C4B63_79g87 (phosphoglucomutase (alpha-D-glucose-1,6-bisphosphate-dependent)), Trypanosoma cruzi

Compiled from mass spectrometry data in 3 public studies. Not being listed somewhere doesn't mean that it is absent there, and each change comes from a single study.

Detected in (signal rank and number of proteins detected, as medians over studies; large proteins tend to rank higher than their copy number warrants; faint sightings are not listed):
- trypomastigotes — rank 920 of 2300 (1 study)
- cultured cells — rank 1100 of 3200 (1 study)
- cultured cells (Trypanosoma cruzi with Rattus norvegicus) — rank 1300 of 3100 (1 study)

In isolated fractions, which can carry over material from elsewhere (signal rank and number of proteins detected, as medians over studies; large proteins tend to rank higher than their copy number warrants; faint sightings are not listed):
- cultured cells, soluble fraction — rank 400 of 2000 (1 study)

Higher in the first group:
- Trypanosoma cruzi Sylvio X10 metacyclic trypomastigotes purified from culture vs Trypanosoma cruzi Sylvio X10 epimastigotes from axenic culture; metacyclic trypomastigotes vs epimastigotes: 2.1x (n=4)
- Trypanosoma cruzi Sylvio X10 cell culture-derived trypomastigotes from infected H9-C2 cardiomyocyte cultures vs Trypanosoma cruzi Sylvio X10 epimastigotes from axenic culture; cell-derived trypomastigotes vs epimastigotes: 1.7x (n=4)